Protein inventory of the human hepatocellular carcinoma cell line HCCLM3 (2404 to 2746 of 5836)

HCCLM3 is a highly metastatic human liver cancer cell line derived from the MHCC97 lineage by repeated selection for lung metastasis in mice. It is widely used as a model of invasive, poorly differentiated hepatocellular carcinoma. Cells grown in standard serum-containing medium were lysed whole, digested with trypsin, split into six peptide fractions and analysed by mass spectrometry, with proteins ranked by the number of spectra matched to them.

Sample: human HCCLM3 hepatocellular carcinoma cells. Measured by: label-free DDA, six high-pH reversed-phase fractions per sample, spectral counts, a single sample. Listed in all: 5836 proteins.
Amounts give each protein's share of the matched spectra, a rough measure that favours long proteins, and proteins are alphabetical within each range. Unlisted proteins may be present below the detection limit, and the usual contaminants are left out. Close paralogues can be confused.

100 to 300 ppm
  AARS2 Alanine--tRNA ligase, mitochondrial [Q5JTZ9]
  ATG16L1 Autophagy-related protein 16-1 [Q676U5]
  AVL9 Late secretory pathway protein AVL9 homolog [Q8NBF6]
  BLTP3B Bridge-like lipid transfer protein family member 3B [A0JNW5]
  BUB1B Mitotic checkpoint serine/threonine-protein kinase BUB1 beta [O60566]
  BYSL Bystin [Q13895]
  CAP2 Adenylyl cyclase-associated protein 2 [P40123]
  CCNT1 Cyclin-T1 [O60563]
  CDK6 Cyclin-dependent kinase 6 [Q00534]
  COASY Bifunctional coenzyme A synthase [Q13057]
  CP Ceruloplasmin [P00450]
  CSTF1 Cleavage stimulation factor subunit 1 [Q05048]
  ELOA Elongin-A [Q14241]
  ERAL1 GTPase Era, mitochondrial [O75616]
  EXOC6B Exocyst complex component 6B [Q9Y2D4]
  FABP5 Fatty acid-binding protein 5 [Q01469]
  FKBP5 Peptidyl-prolyl cis-trans isomerase FKBP5 [Q13451]
  HECTD3 E3 ubiquitin-protein ligase HECTD3 [Q5T447]
  IRF2BP2 Interferon regulatory factor 2-binding protein 2 [Q7Z5L9]
  KIAA1671 Uncharacterized protein KIAA1671 [Q9BY89]
  MAOB Amine oxidase [flavin-containing] B [P27338]
  NCOA5 Nuclear receptor coactivator 5 [Q9HCD5]
  NDUFAF7 Protein arginine methyltransferase NDUFAF7, mitochondrial [Q7L592]
  PAK1 Serine/threonine-protein kinase PAK 1 [Q13153]
  PDZD8 PDZ domain-containing protein 8 [Q8NEN9]
  PUM3 Pumilio homolog 3 [Q15397]
  PYM1 Partner of Y14 and mago [Q9BRP8]
  RFC3 Replication factor C subunit 3 [P40938]
  STOML2 Stomatin-like protein 2, mitochondrial [Q9UJZ1]
  TRUB1 Pseudouridylate synthase TRUB1 [Q8WWH5]
  VPS51 Vacuolar protein sorting-associated protein 51 homolog [Q9UID3]
  VPS8 Vacuolar protein sorting-associated protein 8 homolog [Q8N3P4]
  WDR74 WD repeat-containing protein 74 [Q6RFH5]

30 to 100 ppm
  AAAS Aladin [Q9NRG9]
  AAR2 Protein AAR2 homolog [Q9Y312]
  ABCB7 Iron-sulfur clusters transporter ABCB7, mitochondrial [O75027]
  ABI1 Abl interactor 1 [Q8IZP0]
  ABLIM1 Actin-binding LIM protein 1 [O14639]
  ACBD5 Acyl-CoA-binding domain-containing protein 5 [Q5T8D3]
  ADK Adenosine kinase [P55263]
  ADO 2-aminoethanethiol dioxygenase [Q96SZ5]
  AFTPH Aftiphilin [Q6ULP2]
  AK1 Adenylate kinase isoenzyme 1 [P00568]
  AKAP1 A-kinase anchor protein 1, mitochondrial [Q92667]
  AKAP8L A-kinase anchor protein 8-like [Q9ULX6]
  AKT1S1 Proline-rich AKT1 substrate 1 [Q96B36]
  ANKMY2 Ankyrin repeat and MYND domain-containing protein 2 [Q8IV38]
  APAF1 Apoptotic protease-activating factor 1 [O14727]
  APIP Methylthioribulose-1-phosphate dehydratase [Q96GX9]
  APPL1 DCC-interacting protein 13-alpha [Q9UKG1]
  APRT Adenine phosphoribosyltransferase [P07741]
  ARFGEF3 Brefeldin A-inhibited guanine nucleotide-exchange protein 3 [Q5TH69]
  ARHGAP45 Rho GTPase-activating protein 45 [Q92619]
  ARHGEF10 Rho guanine nucleotide exchange factor 10 [O15013]
  ARID2 AT-rich interactive domain-containing protein 2 [Q68CP9]
  ARMC1 Armadillo repeat-containing protein 1 [Q9NVT9]
  ARMC10 Armadillo repeat-containing protein 10 [Q8N2F6]
  ARMT1 Damage-control phosphatase ARMT1 [Q9H993]
  ARPC1A Actin-related protein 2/3 complex subunit 1A [Q92747]
  ASCC2 Activating signal cointegrator 1 complex subunit 2 [Q9H1I8]
  ASL Argininosuccinate lyase [P04424]
  ATP6AP1 V-type proton ATPase subunit S1 [Q15904]
  AURKA Aurora kinase A [O14965]
  BCAS1 Breast carcinoma-amplified sequence 1 [O75363]
  BPTF Nucleosome-remodeling factor subunit BPTF [Q12830]
  BROX BRO1 domain-containing protein BROX [Q5VW32]
  BTAF1 TATA-binding protein-associated factor 172 [O14981]
  BTF3L4 Transcription factor BTF3 homolog 4 [Q96K17]
  BUD31 Protein BUD31 homolog [P41223]
  C17orf75 Protein Njmu-R1 [Q9HAS0]
  CASP4 Caspase-4 [P49662]
  CBR3 Carbonyl reductase [NADPH] 3 [O75828]
  CCDC51 Mitochondrial potassium channel [Q96ER9]
  CD9 CD9 antigen [P21926]
  CDC123 Translation initiation factor eIF2 assembly protein [O75794]
  CDC16 Cell division cycle protein 16 homolog [Q13042]
  CDC23 Cell division cycle protein 23 homolog [Q9UJX2]
  CDK2 Cyclin-dependent kinase 2 [P24941]
  CDK5RAP3 CDK5 regulatory subunit-associated protein 3 [Q96JB5]
  CEACAM1 Cell adhesion molecule CEACAM1 [P13688]
  CEP41 Centrosomal protein of 41 kDa [Q9BYV8]
  CFL2 Cofilin-2 [Q9Y281]
  CHAMP1 Chromosome alignment-maintaining phosphoprotein 1 [Q96JM3]
  CHD8 Chromodomain-helicase-DNA-binding protein 8 [Q9HCK8]
  CHMP2B Charged multivesicular body protein 2b [Q9UQN3]
  CHMP7 Charged multivesicular body protein 7 [Q8WUX9]
  CISD2 CDGSH iron-sulfur domain-containing protein 2 [Q8N5K1]
  CLCN7 H(+)/Cl(-) exchange transporter 7 [P51798]
  CLPP ATP-dependent Clp protease proteolytic subunit, mitochondrial [Q16740]
  CMTR1 Cap-specific mRNA (nucleoside-2'-O-)-methyltransferase 1 [Q8N1G2]
  COL6A3 Collagen alpha-3(VI) chain [P12111]
  CPVL Probable serine carboxypeptidase CPVL [Q9H3G5]
  CRK Adapter molecule crk [P46108]
  CSNK1D Casein kinase I isoform delta [P48730]
  CUSTOS Protein CUSTOS [Q96C57]
  DAG1 Dystroglycan 1 [Q14118]
  DCK Deoxycytidine kinase [P27707]
  DCTD Deoxycytidylate deaminase [P32321]
  DCXR L-xylulose reductase [Q7Z4W1]
  DDT D-dopachrome decarboxylase [P30046]
  DDX20 Probable ATP-dependent RNA helicase DDX20 [Q9UHI6]
  DDX55 ATP-dependent RNA helicase DDX55 [Q8NHQ9]
  DDX56 Probable ATP-dependent RNA helicase DDX56 [Q9NY93]
  DENR Density-regulated protein [O43583]
  DNAJC5 DnaJ homolog subfamily C member 5 [Q9H3Z4]
  DPF2 Zinc finger protein ubi-d4 [Q92785]
  DUSP12 Dual specificity protein phosphatase 12 [Q9UNI6]
  EBNA1BP2 Probable rRNA-processing protein EBP2 [Q99848]
  ECHDC1 Ethylmalonyl-CoA decarboxylase [Q9NTX5]
  ECI2 Enoyl-CoA delta isomerase 2 [O75521]
  ECT2 Protein ECT2 [Q9H8V3]
  EDC3 Enhancer of mRNA-decapping protein 3 [Q96F86]
  EDEM3 ER degradation-enhancing alpha-mannosidase-like protein 3 [Q9BZQ6]
  EFL1 Elongation factor-like GTPase 1 [Q7Z2Z2]
  EIF4E Eukaryotic translation initiation factor 4E [P06730]
  ENDOD1 Endonuclease domain-containing 1 protein [O94919]
  ENOSF1 Mitochondrial enolase superfamily member 1 [Q7L5Y1]
  ERAP2 Endoplasmic reticulum aminopeptidase 2 [Q6P179]
  ERCC2 General transcription and DNA repair factor IIH helicase subunit XPD [P18074]
  ERCC3 General transcription and DNA repair factor IIH helicase/translocase subunit XPB [P19447]
  ERGIC2 Endoplasmic reticulum-Golgi intermediate compartment protein 2 [Q96RQ1]
  EXOC8 Exocyst complex component 8 [Q8IYI6]
  EXOSC7 Exosome complex component RRP42 [Q15024]
  EXOSC8 Exosome complex component RRP43 [Q96B26]
  FAHD2A Oxaloacetate tautomerase FAHD2A, mitochondrial [Q96GK7]
  FAM114A2 Protein FAM114A2 [Q9NRY5]
  FHIP2A FHF complex subunit HOOK interacting protein 2A [Q5W0V3]
  FOXRED1 FAD-dependent oxidoreductase domain-containing protein 1 [Q96CU9]
  FTL Ferritin light chain [P02792]
  GALK2 N-acetylgalactosamine kinase [Q01415]
  GALM Galactose mutarotase [Q96C23]
  GATAD2A Transcriptional repressor p66-alpha [Q86YP4]
  GCSH Glycine cleavage system H protein, mitochondrial [P23434]
  GGH Gamma-glutamyl hydrolase [Q92820]
  GIGYF1 GRB10-interacting GYF protein 1 [O75420]
  GLA Alpha-galactosidase A [P06280]
  GLYR1 Cytokine-like nuclear factor N-PAC [Q49A26]
  GNAI3 Guanine nucleotide-binding protein G(i) subunit alpha-3 [P08754]
  GNPNAT1 Glucosamine 6-phosphate N-acetyltransferase [Q96EK6]
  GOSR1 Golgi SNAP receptor complex member 1 [O95249]
  GPD1L Glycerol-3-phosphate dehydrogenase 1-like protein [Q8N335]
  GPRC5C G-protein coupled receptor family C group 5 member C [Q9NQ84]
  GRB2 Growth factor receptor-bound protein 2 [P62993]
  GRN Progranulin [P28799]
  GSK3B Glycogen synthase kinase-3 beta [P49841]
  GSPT2 Eukaryotic peptide chain release factor GTP-binding subunit ERF3B [Q8IYD1]
  GTF2E1 General transcription factor IIE subunit 1 [P29083]
  GTF2F1 General transcription factor IIF subunit 1 [P35269]
  GTF3C2 General transcription factor 3C polypeptide 2 [Q8WUA4]
  GTF3C3 General transcription factor 3C polypeptide 3 [Q9Y5Q9]
  H1-10 Histone H1.10 [Q92522]
  H2AC7 Histone H2A type 1-D [P20671]
  H6PD GDH/6PGL endoplasmic bifunctional protein [O95479]
  HADH Hydroxyacyl-coenzyme A dehydrogenase, mitochondrial [Q16836]
  HAGH Hydroxyacylglutathione hydrolase, mitochondrial [Q16775]
  HAT1 Histone acetyltransferase type B catalytic subunit [O14929]
  HELLS Lymphoid-specific helicase [Q9NRZ9]
  HMBS Porphobilinogen deaminase [P08397]
  HS2ST1 Heparan sulfate 2-O-sulfotransferase 1 [Q7LGA3]
  HYPK Huntingtin-interacting protein K [Q9NX55]
  IFI35 Interferon-induced 35 kDa protein [P80217]
  IL18 Interleukin-18 [Q14116]
  IQSEC2 IQ motif and SEC7 domain-containing protein 2 [Q5JU85]
  IRF3 Interferon regulatory factor 3 [Q14653]
  KRI1 Protein KRI1 homolog [Q8N9T8]
  KRR1 KRR1 small subunit processome component homolog [Q13601]
  LANCL2 LanC-like protein 2 [Q9NS86]
  LCN2 Neutrophil gelatinase-associated lipocalin [P80188]
  LGALS4 Galectin-4 [P56470]
  LNPK Endoplasmic reticulum junction formation protein lunapark [Q9C0E8]
  LRRC40 Leucine-rich repeat-containing protein 40 [Q9H9A6]
  LSS Lanosterol synthase [P48449]
  LTN1 E3 ubiquitin-protein ligase listerin [O94822]
  LYN Tyrosine-protein kinase Lyn [P07948]
  MANBA Beta-mannosidase [O00462]
  MAPRE3 Microtubule-associated protein RP/EB family member 3 [Q9UPY8]
  MARK3 MAP/microtubule affinity-regulating kinase 3 [P27448]
  MCAT Malonyl-CoA-acyl carrier protein transacylase, mitochondrial [Q8IVS2]
  MCFD2 Multiple coagulation factor deficiency protein 2 [Q8NI22]
  MGMT Methylated-DNA--protein-cysteine methyltransferase [P16455]
  MICU2 Calcium uptake protein 2, mitochondrial [Q8IYU8]
  MIPEP Mitochondrial intermediate peptidase [Q99797]
  MLH1 DNA mismatch repair protein Mlh1 [P40692]
  MORC2 ATPase MORC2 [Q9Y6X9]
  MPHOSPH10 U3 small nucleolar ribonucleoprotein protein MPP10 [O00566]
  MRI1 Methylthioribose-1-phosphate isomerase [Q9BV20]
  MROH1 Maestro heat-like repeat-containing protein family member 1 [Q8NDA8]
  MRPL45 Large ribosomal subunit protein mL45 [Q9BRJ2]
  MRPS34 Small ribosomal subunit protein mS34 [P82930]
  MRPS35 Small ribosomal subunit protein mS35 [P82673]
  MRPS5 Small ribosomal subunit protein uS5m [P82675]
  MT-CO2 Cytochrome c oxidase subunit 2 [P00403]
  MTA1 Metastasis-associated protein MTA1 [Q13330]
  MTMR1 Phosphatidylinositol-3-phosphate phosphatase MTMR1 [Q13613]
  MTUS1 Microtubule-associated tumor suppressor 1 [Q9ULD2]
  MTX2 Metaxin-2 [O75431]
  MYG1 MYG1 exonuclease [Q9HB07]
  NAPG Gamma-soluble NSF attachment protein [Q99747]
  NDC1 Nucleoporin NDC1 [Q9BTX1]
  NDC80 Kinetochore protein NDC80 homolog [O14777]
  NDUFA12 NADH dehydrogenase [ubiquinone] 1 alpha subcomplex subunit 12 [Q9UI09]
  NDUFAF2 NADH dehydrogenase [ubiquinone] 1 alpha subcomplex assembly factor 2 [Q8N183]
  NGLY1 Peptide-N(4)-(N-acetyl-beta-glucosaminyl)asparagine amidase [Q96IV0]
  NIF3L1 NIF3-like protein 1 [Q9GZT8]
  NIP7 60S ribosome subunit biogenesis protein NIP7 homolog [Q9Y221]
  NOL8 Nucleolar protein 8 [Q76FK4]
  NOSIP Nitric oxide synthase-interacting protein [Q9Y314]
  NR0B1 Nuclear receptor subfamily 0 group B member 1 [P51843]
  NSUN5 28S rRNA (cytosine-C(5))-methyltransferase [Q96P11]
  NT5C 5'(3')-deoxyribonucleotidase, cytosolic type [Q8TCD5]
  NT5C3A Cytosolic 5'-nucleotidase 3A [Q9H0P0]
  NT5DC3 5'-nucleotidase domain-containing protein 3 [Q86UY8]
  NUDT21 Cleavage and polyadenylation specificity factor subunit 5 [O43809]
  NUP37 Nucleoporin Nup37 [Q8NFH4]
  NUP43 Nucleoporin Nup43 [Q8NFH3]
  NUP54 Nucleoporin p54 [Q7Z3B4]
  OAS1 2'-5'-oligoadenylate synthase 1 [P00973]
  PARD6B Partitioning defective 6 homolog beta [Q9BYG5]
  PARVA Alpha-parvin [Q9NVD7]
  PAXBP1 PAX3- and PAX7-binding protein 1 [Q9Y5B6]
  PDAP1 28 kDa heat- and acid-stable phosphoprotein [Q13442]
  PDCD6 Programmed cell death protein 6 [O75340]
  PDE4DIP Myomegalin [Q5VU43]
  PDHB Pyruvate dehydrogenase E1 component subunit beta, mitochondrial [P11177]
  PDPK1 3-phosphoinositide-dependent protein kinase 1 [O15530]
  PEX19 Peroxisomal biogenesis factor 19 [P40855]
  PFDN5 Prefoldin subunit 5 [Q99471]
  PGM5 Phosphoglucomutase-like protein 5 [Q15124]
  PGRMC2 Membrane-associated progesterone receptor component 2 [O15173]
  PHAX Phosphorylated adapter RNA export protein [Q9H814]
  PHC2 Polyhomeotic-like protein 2 [Q8IXK0]
  PHIP PH-interacting protein [Q8WWQ0]
  PHKA1 Phosphorylase b kinase regulatory subunit alpha, skeletal muscle isoform [P46020]
  PHRF1 PHD and RING finger domain-containing protein 1 [Q9P1Y6]
  PHYHIPL Phytanoyl-CoA hydroxylase-interacting protein-like [Q96FC7]
  PIGS GPI-anchor transamidase component PIGS [Q96S52]
  PKN1 Serine/threonine-protein kinase N1 [Q16512]
  PKP4 Plakophilin-4 [Q99569]
  PLA2G4A Cytosolic phospholipase A2 [P47712]
  PNKP Bifunctional polynucleotide phosphatase/kinase [Q96T60]
  PNO1 RNA-binding protein PNO1 [Q9NRX1]
  PNPLA8 Calcium-independent phospholipase A2-gamma [Q9NP80]
  POLR1C DNA-directed RNA polymerases I and III subunit RPAC1 [O15160]
  POLR2C DNA-directed RNA polymerase II subunit RPB3 [P19387]
  PPIL4 Peptidyl-prolyl cis-trans isomerase-like 4 [Q8WUA2]
  PPP1R8 Nuclear inhibitor of protein phosphatase 1 [Q12972]
  PREB Guanine nucleotide-exchange factor SEC12 [Q9HCU5]
  PRKCD Protein kinase C delta type [Q05655]
  PRRC2B Protein PRRC2B [Q5JSZ5]
  PRXL2A Peroxiredoxin-like 2A [Q9BRX8]
  PTBP3 Polypyrimidine tract-binding protein 3 [O95758]
  PTCD3 Small ribosomal subunit protein mS39 [Q96EY7]
  PTPRJ Receptor-type tyrosine-protein phosphatase eta [Q12913]
  PWP1 Periodic tryptophan protein 1 homolog [Q13610]
  QTRT1 Queuine tRNA-ribosyltransferase catalytic subunit 1 [Q9BXR0]
  RAB18 Ras-related protein Rab-18 [Q9NP72]
  RAB5A Ras-related protein Rab-5A [P20339]
  RABGEF1 Rab5 GDP/GTP exchange factor [Q9UJ41]
  RAI1 Retinoic acid-induced protein 1 [Q7Z5J4]
  RAP1GAP Rap1 GTPase-activating protein 1 [P47736]
  RBBP6 E3 ubiquitin-protein ligase RBBP6 [Q7Z6E9]
  RBBP9 Serine hydrolase RBBP9 [O75884]
  RBM17 Splicing factor 45 [Q96I25]
  RBM19 Probable RNA-binding protein 19 [Q9Y4C8]
  RCC1L RCC1-like G exchanging factor-like protein [Q96I51]
  RCN2 Reticulocalbin-2 [Q14257]
  RHOT1 Mitochondrial Rho GTPase 1 [Q8IXI2]
  RIOX2 Ribosomal oxygenase 2 [Q8IUF8]
  RMC1 Regulator of MON1-CCZ1 complex [Q96DM3]
  RPA2 Replication protein A 32 kDa subunit [P15927]
  RPL34 Large ribosomal subunit protein eL34 [P49207]
  RPL36 Large ribosomal subunit protein eL36 [Q9Y3U8]
  SAMD4B Protein Smaug homolog 2 [Q5PRF9]
  SARNP SAP domain-containing ribonucleoprotein [P82979]
  SCAF11 Protein SCAF11 [Q99590]
  SCCPDH Saccharopine dehydrogenase-like oxidoreductase [Q8NBX0]
  SDF4 45 kDa calcium-binding protein [Q9BRK5]
  SEC11A Signal peptidase complex catalytic subunit SEC11A [P67812]
  SEC61A1 Protein transport protein Sec61 subunit alpha isoform 1 [P61619]
  SENP3 Sentrin-specific protease 3 [Q9H4L4]
  SEPHS1 Selenide, water dikinase 1 [P49903]
  SFXN3 Sideroflexin-3 [Q9BWM7]
  SMARCA1 SWI/SNF-related matrix-associated actin-dependent regulator of chromatin subfamily A member 1 [P28370]
  SMG5 Nonsense-mediated mRNA decay factor SMG5 [Q9UPR3]
  SMG8 Nonsense-mediated mRNA decay factor SMG8 [Q8ND04]
  SNRPB2 U2 small nuclear ribonucleoprotein B'' [P08579]
  SOAT1 Sterol O-acyltransferase 1 [P35610]
  SPATS2 Spermatogenesis-associated serine-rich protein 2 [Q86XZ4]
  SRI Sorcin [P30626]
  SRSF6 Serine/arginine-rich splicing factor 6 [Q13247]
  SSR4 Translocon-associated protein subunit delta [P51571]
  STAT6 Signal transducer and activator of transcription 6 [P42226]
  STBD1 Starch-binding domain-containing protein 1 [O95210]
  STK38 Serine/threonine-protein kinase 38 [Q15208]
  STX5 Syntaxin-5 [Q13190]
  SUCLA2 Succinate--CoA ligase [ADP-forming] subunit beta, mitochondrial [Q9P2R7]
  SUGP2 SURP and G-patch domain-containing protein 2 [Q8IX01]
  SYNJ2 Synaptojanin-2 [O15056]
  TBCA Tubulin-specific chaperone A [O75347]
  TGOLN2 Trans-Golgi network integral membrane protein 2 [O43493]
  TLE1 Transducin-like enhancer protein 1 [Q04724]
  TM9SF1 Transmembrane 9 superfamily member 1 [O15321]
  TMED7 Transmembrane emp24 domain-containing protein 7 [Q9Y3B3]
  TMEM263 Transmembrane protein 263 [Q8WUH6]
  TMEM65 Transmembrane protein 65 [Q6PI78]
  TMT1B Thiol S-methyltransferase TMT1B [Q6UX53]
  TMTC3 Protein O-mannosyl-transferase TMTC3 [Q6ZXV5]
  TOM1 Target of Myb1 membrane trafficking protein [O60784]
  TOMM22 Mitochondrial import receptor subunit TOM22 homolog [Q9NS69]
  TOR1A Torsin-1A [O14656]
  TOR3A Torsin-3A [Q9H497]
  TPP1 Tripeptidyl-peptidase 1 [O14773]
  TRA2B Transformer-2 protein homolog beta [P62995]
  TRAPPC12 Trafficking protein particle complex subunit 12 [Q8WVT3]
  TRIM21 E3 ubiquitin-protein ligase TRIM21 [P19474]
  TRIM27 Zinc finger protein RFP [P14373]
  TRIM33 E3 ubiquitin-protein ligase TRIM33 [Q9UPN9]
  TRIM56 E3 ubiquitin-protein ligase TRIM56 [Q9BRZ2]
  TRIOBP TRIO and F-actin-binding protein [Q9H2D6]
  TRIP4 Activating signal cointegrator 1 [Q15650]
  TRMT2A tRNA (uracil-5-)-methyltransferase homolog A [Q8IZ69]
  TRNT1 CCA tRNA nucleotidyltransferase 1, mitochondrial [Q96Q11]
  TUBA4A Tubulin alpha-4A chain [P68366]
  TXLNA Alpha-taxilin [P40222]
  U2AF1 Splicing factor U2AF 35 kDa subunit [Q01081]
  UBE2I SUMO-conjugating enzyme UBC9 [P63279]
  UBE2L3 Ubiquitin-conjugating enzyme E2 L3 [P68036]
  UBE2S Ubiquitin-conjugating enzyme E2 S [Q16763]
  UBE2Z Ubiquitin-conjugating enzyme E2 Z [Q9H832]
  UBXN7 UBX domain-containing protein 7 [O94888]
  UCKL1 Uridine-cytidine kinase-like 1 [Q9NWZ5]
  VIPAS39 Spermatogenesis-defective protein 39 homolog [Q9H9C1]
  VPS33B Vacuolar protein sorting-associated protein 33B [Q9H267]
  VTA1 Vacuolar protein sorting-associated protein VTA1 homolog [Q9NP79]
  WDR48 WD repeat-containing protein 48 [Q8TAF3]
  WDR5 WD repeat-containing protein 5 [P61964]
  WDR55 WD repeat-containing protein 55 [Q9H6Y2]
  YTHDC2 3'-5' RNA helicase YTHDC2 [Q9H6S0]
  YY1 Transcriptional repressor protein YY1 [P25490]
  ZC3H4 Zinc finger CCCH domain-containing protein 4 [Q9UPT8]
  ZC3HC1 Zinc finger C3HC-type protein 1 [Q86WB0]
  ZNF532 Zinc finger protein 532 [Q9HCE3]
  ZNF622 Cytoplasmic 60S subunit biogenesis factor ZNF622 [Q969S3]